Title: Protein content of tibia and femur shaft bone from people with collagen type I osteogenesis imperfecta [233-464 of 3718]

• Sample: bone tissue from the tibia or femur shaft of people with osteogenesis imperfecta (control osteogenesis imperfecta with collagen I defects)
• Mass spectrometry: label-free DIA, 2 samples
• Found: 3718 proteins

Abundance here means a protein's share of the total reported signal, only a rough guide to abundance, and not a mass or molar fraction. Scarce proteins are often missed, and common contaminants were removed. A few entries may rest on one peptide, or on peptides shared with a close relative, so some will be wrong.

• WDR1 – WD repeat-containing protein 1 — 160 ppm
• RAB5C – Ras-related protein Rab-5C — 160 ppm
• RPL14 – Large ribosomal subunit protein eL14 — 160 ppm
• RPS16 – Small ribosomal subunit protein uS9 — 160 ppm
• TPM1 – Tropomyosin alpha-1 chain — 160 ppm
• FTO – Alpha-ketoglutarate-dependent dioxygenase FTO — 160 ppm
• IGLV3-25 – Immunoglobulin lambda variable 3-25 — 160 ppm
• SSBP1 – Single-stranded DNA-binding protein, mitochondrial — 160 ppm
• IGLV1-47 – Immunoglobulin lambda variable 1-47 — 160 ppm
• LDHA – L-lactate dehydrogenase A chain — 150 ppm
• PEBP1 – Phosphatidylethanolamine-binding protein 1 — 150 ppm
• DPYSL3 – Dihydropyrimidinase-related protein 3 — 150 ppm
• HNRNPA2B1 – Heterogeneous nuclear ribonucleoproteins A2/B1 — 150 ppm
• RPS19 – Small ribosomal subunit protein eS19 — 150 ppm
• MYH7 – Myosin-7 — 150 ppm
• LGALS3 – Galectin-3 — 150 ppm
• HNRNPK – Heterogeneous nuclear ribonucleoprotein K — 150 ppm
• H2AX – Histone H2AX — 150 ppm
• APOC3 – Apolipoprotein C-III — 150 ppm
• SERPINA3 – Alpha-1-antichymotrypsin — 150 ppm
• COL18A1 – Collagen alpha-1(XVIII) chain — 150 ppm
• IGKV1-5 – Immunoglobulin kappa variable 1-5 — 150 ppm
• CKB – Creatine kinase B-type — 150 ppm
• RBMX – RNA-binding motif protein, X chromosome — 150 ppm
• LRRC15 – Leucine-rich repeat-containing protein 15 — 150 ppm
• ADIRF – Adipogenesis regulatory factor — 140 ppm
• RAB15 – Ras-related protein Rab-15 — 140 ppm
• IGLV1-51 – Immunoglobulin lambda variable 1-51 — 140 ppm
• PTBP1 – Polypyrimidine tract-binding protein 1 — 140 ppm
• H1-10 – Histone H1.10 — 140 ppm
• IGHA2 – Immunoglobulin heavy constant alpha 2 — 140 ppm, detected in 1 of 2
• VDAC1 – Non-selective voltage-gated ion channel VDAC1 — 140 ppm
• CADM1 – Cell adhesion molecule 1 — 140 ppm
• NUTF2 – Nuclear transport factor 2 — 140 ppm
• PCBP2 – Poly(rC)-binding protein 2 — 140 ppm
• PDLIM7 – PDZ and LIM domain protein 7 — 140 ppm
• CD74 – HLA class II histocompatibility antigen gamma chain — 140 ppm
• DSTN – Destrin — 140 ppm
• DPYSL2 – Dihydropyrimidinase-related protein 2 — 140 ppm
• KCTD12 – BTB/POZ domain-containing protein KCTD12 — 140 ppm
• COX7A2 – Cytochrome c oxidase subunit 7A2, mitochondrial — 140 ppm
• SEPTIN9 – Septin-9 — 130 ppm
• CKM – Creatine kinase M-type — 130 ppm
• PDIA3 – Protein disulfide-isomerase A3 — 130 ppm
• HNRNPC – Heterogeneous nuclear ribonucleoproteins C1/C2 — 130 ppm
• HMGN2 – Non-histone chromosomal protein HMG-17 — 130 ppm
• ATP5MG – ATP synthase F(0) complex subunit g, mitochondrial — 130 ppm
• RPL11 – Large ribosomal subunit protein uL5 — 130 ppm
• CLIC1 – Chloride intracellular channel protein 1 — 130 ppm
• TXN – Thioredoxin — 130 ppm
• HSPA1A – Heat shock 70 kDa protein 1A — 130 ppm
• APOB – Apolipoprotein B-100 — 130 ppm
• SH3BGRL – Adapter SH3BGRL — 130 ppm
• MFGE8 – Lactadherin — 130 ppm
• SOD1 – Superoxide dismutase [Cu-Zn] — 130 ppm
• FGG – Fibrinogen gamma chain — 130 ppm
• CKAP4 – Cytoskeleton-associated protein 4 — 130 ppm
• HSPE1 – 10 kDa heat shock protein, mitochondrial — 120 ppm
• MYDGF – Myeloid-derived growth factor — 120 ppm
• YWHAE – 14-3-3 protein epsilon — 120 ppm
• RPS27 – Small ribosomal subunit protein eS27 — 120 ppm
• TXNDC5 – Thioredoxin domain-containing protein 5 — 120 ppm
• WDR11 – WD repeat-containing protein 11 — 120 ppm
• CFH – Complement factor H — 120 ppm
• RPS11 – Small ribosomal subunit protein uS17 — 120 ppm
• CTSZ – Cathepsin Z — 120 ppm
• APOA4 – Apolipoprotein A-IV — 120 ppm
• PTN – Pleiotrophin — 120 ppm
• COL9A2 – Collagen alpha-2(IX) chain — 120 ppm
• IGLV8-61 – Immunoglobulin lambda variable 8-61 — 120 ppm
• HMGCL – Hydroxymethylglutaryl-CoA lyase, mitochondrial — 120 ppm
• PRDX5 – Peroxiredoxin-5, mitochondrial — 120 ppm
• RPL34 – Large ribosomal subunit protein eL34 — 120 ppm
• PGK1 – Phosphoglycerate kinase 1 — 110 ppm
• ARPC5 – Actin-related protein 2/3 complex subunit 5 — 110 ppm
• TGFB1 – Transforming growth factor beta-1 proprotein — 110 ppm
• RPL23 – Large ribosomal subunit protein uL14 — 110 ppm
• HLA-A – HLA class I histocompatibility antigen, A alpha chain — 110 ppm
• CLTC – Clathrin heavy chain 1 — 110 ppm
• TMSB10 – Thymosin beta-10 — 110 ppm
• ARPC4 – Actin-related protein 2/3 complex subunit 4 — 110 ppm
• CNN2 – Calponin-2 — 110 ppm
• A1BG – Alpha-1B-glycoprotein — 110 ppm
• MDH1 – Malate dehydrogenase, cytoplasmic — 110 ppm
• SRI – Sorcin — 110 ppm
• IGHV3-23 – Immunoglobulin heavy variable 3-23 — 110 ppm
• C9 – Complement component C9 — 110 ppm
• H2BC26 – Histone H2B type 3-B — 110 ppm
• CTHRC1 – Collagen triple helix repeat-containing protein 1 — 110 ppm
• MAP4 – Microtubule-associated protein 4 — 110 ppm
• PDLIM1 – PDZ and LIM domain protein 1 — 100 ppm
• LGALS3BP – Galectin-3-binding protein — 100 ppm
• LAMP1 – Lysosome-associated membrane glycoprotein 1 — 100 ppm
• TAGLN – Transgelin — 100 ppm
• EEF2 – Elongation factor 2 — 100 ppm
• CSRP1 – Cysteine and glycine-rich protein 1 — 100 ppm
• SAA4 – Serum amyloid A-4 protein — 100 ppm
• HSPA5 – Endoplasmic reticulum chaperone BiP — 100 ppm
• MYL6 – Myosin light polypeptide 6 — 100 ppm
• ANG – Angiogenin — 100 ppm
• PLEC – Plectin — 100 ppm
• RPS3 – Small ribosomal subunit protein uS3 — 100 ppm
• PDIA6 – Protein disulfide-isomerase A6 — 100 ppm
• F10 – Coagulation factor X — 100 ppm
• CA2 – Carbonic anhydrase 2 — 100 ppm
• PRTFDC1 – Phosphoribosyltransferase domain-containing protein 1 — 99 ppm, detected in 1 of 2
• RAB1B – Ras-related protein Rab-1B — 99 ppm
• C1QL1 – C1q-related factor — 99 ppm
• RPL30 – Large ribosomal subunit protein eL30 — 98 ppm
• UBA1 – Ubiquitin-like modifier-activating enzyme 1 — 98 ppm
• RHOA – Transforming protein RhoA — 97 ppm
• ATP5PO – ATP synthase peripheral stalk subunit OSCP, mitochondrial — 97 ppm
• SNRPB – Small nuclear ribonucleoprotein-associated proteins B and B' — 97 ppm
• TLN1 – Talin-1 — 96 ppm
• PTX3 – Pentraxin-related protein PTX3 — 96 ppm
• CP – Ceruloplasmin — 95 ppm
• RPS8 – Small ribosomal subunit protein eS8 — 95 ppm
• SRP9 – Signal recognition particle 9 kDa protein — 95 ppm
• RPS14 – Small ribosomal subunit protein uS11 — 95 ppm
• PROC – Vitamin K-dependent protein C — 94 ppm
• RPS15 – Small ribosomal subunit protein uS19 — 94 ppm
• RPSA – Small ribosomal subunit protein uS2 — 94 ppm
• CAPZA1 – F-actin-capping protein subunit alpha-1 — 94 ppm
• GGT5 – Glutathione hydrolase 5 proenzyme — 94 ppm
• KANK3 – KN motif and ankyrin repeat domain-containing protein 3 — 94 ppm
• UBE2L3 – Ubiquitin-conjugating enzyme E2 L3 — 94 ppm
• HNRNPA1 – Heterogeneous nuclear ribonucleoprotein A1 — 93 ppm
• HEXB – Beta-hexosaminidase subunit beta — 92 ppm
• SNCA – Alpha-synuclein — 92 ppm
• HSP90AA1 – Heat shock protein HSP 90-alpha — 92 ppm
• JCHAIN – Immunoglobulin J chain — 91 ppm
• RPL7A – Large ribosomal subunit protein eL8 — 91 ppm
• MACROH2A1 – Core histone macro-H2A.1 — 91 ppm
• MYL12B – Myosin regulatory light chain 12B — 90 ppm
• PSMB6 – Proteasome subunit beta type-6 — 90 ppm
• PRDX3 – Thioredoxin-dependent peroxide reductase, mitochondrial — 90 ppm
• IGHV3-49 – Immunoglobulin heavy variable 3-49 — 90 ppm
• FAT1 – Protocadherin Fat 1 — 89 ppm
• HTRA1 – Serine protease HTRA1 — 89 ppm
• PLD3 – 5'-3' exonuclease PLD3 — 89 ppm, detected in 1 of 2
• RPN1 – Dolichyl-diphosphooligosaccharide--protein glycosyltransferase subunit 1 — 88 ppm
• CSPG4 – Chondroitin sulfate proteoglycan 4 — 87 ppm
• SFXN3 – Sideroflexin-3 — 87 ppm
• PRSS3 – Trypsin-3 — 87 ppm
• FUBP1 – Far upstream element-binding protein 1 — 87 ppm
• SH3BGRL3 – SH3 domain-binding glutamic acid-rich-like protein 3 — 87 ppm
• APOC2 – Apolipoprotein C-II — 87 ppm
• TYMP – Thymidine phosphorylase — 86 ppm
• CTSB – Cathepsin B — 86 ppm
• CTSG – Cathepsin G — 86 ppm
• GPX3 – Glutathione peroxidase 3 — 85 ppm
• HAPLN1 – Hyaluronan and proteoglycan link protein 1 — 85 ppm, detected in 1 of 2
• PARK7 – Parkinson disease protein 7 — 85 ppm
• AMBP – Protein AMBP — 85 ppm
• CALR – Calreticulin — 84 ppm
• STK3 – Serine/threonine-protein kinase 3 — 84 ppm
• EIF4A1 – Eukaryotic initiation factor 4A-I — 84 ppm
• TMED9 – Transmembrane emp24 domain-containing protein 9 — 83 ppm, detected in 1 of 2
• CD276 – CD276 antigen — 83 ppm
• CST3 – Cystatin-C — 82 ppm
• C17orf107 – Uncharacterized protein C17orf107 — 82 ppm
• NCAM1 – Neural cell adhesion molecule 1 — 82 ppm
• FKBP11 – Peptidyl-prolyl cis-trans isomerase FKBP11 — 82 ppm
• SOST – Sclerostin — 82 ppm
• C4B – Complement C4-B — 81 ppm
• LTBP1 – Latent-transforming growth factor beta-binding protein 1 — 81 ppm
• RPL18 – Large ribosomal subunit protein eL18 — 80 ppm
• COX4I1 – Cytochrome c oxidase subunit 4 isoform 1, mitochondrial — 80 ppm
• BASP1 – Brain acid soluble protein 1 — 79 ppm
• SEC61B – Protein transport protein Sec61 subunit beta — 79 ppm
• SCARB2 – Lysosome membrane protein 2 — 79 ppm
• COL16A1 – Collagen alpha-1(XVI) chain — 79 ppm
• RPL13 – Large ribosomal subunit protein eL13 — 78 ppm
• DDT – D-dopachrome decarboxylase — 78 ppm
• GPI – Glucose-6-phosphate isomerase — 78 ppm
• MYL9 – Myosin regulatory light polypeptide 9 — 77 ppm
• RPS4X – Small ribosomal subunit protein eS4, X isoform — 77 ppm
• RPLP2 – Large ribosomal subunit protein P2 — 77 ppm
• RCN3 – Reticulocalbin-3 — 76 ppm, detected in 1 of 2
• HBG1 – Hemoglobin subunit gamma-1 — 76 ppm
• GPX1 – Glutathione peroxidase 1 — 76 ppm
• MYH2 – Myosin-2 — 75 ppm
• COPA – Coatomer subunit alpha — 75 ppm
• ACP5 – Tartrate-resistant acid phosphatase type 5 — 75 ppm
• DDOST – Dolichyl-diphosphooligosaccharide--protein glycosyltransferase 48 kDa subunit — 75 ppm
• MFAP2 – Microfibrillar-associated protein 2 — 75 ppm
• RPL23A – Large ribosomal subunit protein uL23 — 75 ppm
• SYNCRIP – Heterogeneous nuclear ribonucleoprotein Q — 75 ppm
• GOLPH3 – Golgi phosphoprotein 3 — 75 ppm
• ENPEP – Glutamyl aminopeptidase — 75 ppm
• CALM1 – Calmodulin-1 — 75 ppm, detected in 1 of 2
• C4BPA – C4b-binding protein alpha chain — 73 ppm
• LRG1 – Leucine-rich alpha-2-glycoprotein — 73 ppm
• GLIPR2 – Golgi-associated plant pathogenesis-related protein 1 — 72 ppm
• ATP5PF – ATP synthase peripheral stalk subunit F6, mitochondrial — 72 ppm
• EEF1D – Elongation factor 1-delta — 72 ppm
• CD63 – CD63 antigen — 71 ppm
• ATP1A1 – Sodium/potassium-transporting ATPase subunit alpha-1 — 71 ppm
• TPM3 – Tropomyosin alpha-3 chain — 71 ppm
• NBL1 – Neuroblastoma suppressor of tumorigenicity 1 — 71 ppm
• COL21A1 – Collagen alpha-1(XXI) chain — 71 ppm
• ACTN4 – Alpha-actinin-4 — 70 ppm
• RNH1 – Ribonuclease inhibitor — 70 ppm
• PROS1 – Vitamin K-dependent protein S — 70 ppm
• FKBP2 – Peptidyl-prolyl cis-trans isomerase FKBP2 — 69 ppm
• SLC39A14 – Metal cation symporter ZIP14 — 69 ppm
• ARPC1B – Actin-related protein 2/3 complex subunit 1B — 68 ppm
• HRG – Histidine-rich glycoprotein — 68 ppm
• PABPC1 – Polyadenylate-binding protein 1 — 68 ppm
• ATP6V1B2 – V-type proton ATPase subunit B, brain isoform — 68 ppm
• AGT – Angiotensinogen — 67 ppm
• RPL17 – Large ribosomal subunit protein uL22 — 67 ppm
• C1QC – Complement C1q subcomponent subunit C — 67 ppm
• HNRNPH2 – Heterogeneous nuclear ribonucleoprotein H2 — 67 ppm
• RPL8 – Large ribosomal subunit protein uL2 — 67 ppm
• ELAVL1 – ELAV-like protein 1 — 66 ppm
• DDX17 – Probable ATP-dependent RNA helicase DDX17 — 66 ppm
• LDB3 – LIM domain-binding protein 3 — 66 ppm
• SAR1A – Small COPII coat GTPase SAR1A — 66 ppm
• F13A1 – Coagulation factor XIII A chain — 66 ppm
• VCL – Vinculin — 66 ppm
• IGFALS – Insulin-like growth factor-binding protein complex acid labile subunit — 65 ppm
• RPS9 – Small ribosomal subunit protein uS4 — 65 ppm
• RPL6 – Large ribosomal subunit protein eL6 — 65 ppm
• RALY – RNA-binding protein Raly — 65 ppm
• COL5A3 – Collagen alpha-3(V) chain — 64 ppm
• RPL24 – Large ribosomal subunit protein eL24 — 64 ppm
• GSTP1 – Glutathione S-transferase P — 64 ppm
• APOE – Apolipoprotein E — 63 ppm
• VDAC2 – Non-selective voltage-gated ion channel VDAC2 — 63 ppm
• S100A8 – Protein S100-A8 — 63 ppm
• COL24A1 – Collagen alpha-1(XXIV) chain — 62 ppm